**E3 ubiquitin-protein ligase MARCHF8 (MARCHF8) in Homo sapiens**

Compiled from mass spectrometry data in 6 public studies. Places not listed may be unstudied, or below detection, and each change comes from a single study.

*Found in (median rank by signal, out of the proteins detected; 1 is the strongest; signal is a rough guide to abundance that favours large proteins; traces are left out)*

- blood; rank 1900 of 3400 (1 study)

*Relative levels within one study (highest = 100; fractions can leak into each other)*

- COG-LL-319h cells 100, COG-LL-402h cells 77, COG-LL-355h cells 76, BE-13 cells 75, down to ALL-PO cells 31

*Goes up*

- polychromatophilic stage vs late basophilic stage [FACS-sorted erythroid cells from in vitro differentiation of human CD34+ hematopoietic stem and progenitor cells]: 1.7x (n=4)
- orthochromatic stage vs polychromatophilic stage [FACS-sorted erythroid cells from in vitro differentiation of human CD34+ hematopoietic stem and progenitor cells]: 1.7x (n=4)
- MYLIP knockdown vs non-targeting control [lysosomes isolated by Lyso-IP from human K562 CRISPRi cells (total lysosomal extract)]: 1.5x (n=3)
- ATP6V1E1 knockdown vs non-targeting control [lysosomes isolated by Lyso-IP from human K562 CRISPRi cells (total lysosomal extract)]: 1.8x (n=3)
- RMC-7977 (168 h) vs DMSO [human PANC-1 pancreatic cancer cells]: 1.8x (n=3)

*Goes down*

- LYSET knockout vs wild type [lysosomes purified from human HEK293T cells]: 1.8x (n=3)

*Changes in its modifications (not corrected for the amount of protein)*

- S253 phosphorylation (Q5T0T0): orthochromatic stage vs polychromatophilic stage [FACS-sorted erythroid cells from in vitro differentiation of human CD34+ hematopoietic stem and progenitor cells]: 2.3x higher (n=4)